# C4B63_208g37 (Putative kinetoplast DNA-associated protein) in Trypanosoma cruzi

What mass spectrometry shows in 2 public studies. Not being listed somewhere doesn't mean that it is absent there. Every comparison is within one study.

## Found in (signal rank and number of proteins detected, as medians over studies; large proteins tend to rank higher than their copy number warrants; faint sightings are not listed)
- cultured cells; no. 670 of 3200 (1 study)
- cultured cells (Trypanosoma cruzi with Rattus norvegicus); no. 1800 of 3100 (1 study)

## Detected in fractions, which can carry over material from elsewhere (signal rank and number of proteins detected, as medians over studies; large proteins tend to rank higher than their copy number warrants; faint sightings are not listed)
- cultured cells, soluble fraction; no. 390 of 2000 (1 study)

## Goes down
- Trypanosoma cruzi Sylvio X10 metacyclic trypomastigotes purified from culture vs Trypanosoma cruzi Sylvio X10 epimastigotes from axenic culture | metacyclic trypomastigotes vs epimastigotes | 4.2-fold (n=4)
- Trypanosoma cruzi Sylvio X10 amastigotes purified from infected H9-C2 cardiomyocyte cultures vs Trypanosoma cruzi Sylvio X10 epimastigotes from axenic culture | amastigotes vs epimastigotes | 4.2-fold (n=4)
- Trypanosoma cruzi Sylvio X10 cell culture-derived trypomastigotes from infected H9-C2 cardiomyocyte cultures vs Trypanosoma cruzi Sylvio X10 epimastigotes from axenic culture | cell-derived trypomastigotes vs epimastigotes | 3.9-fold (n=4)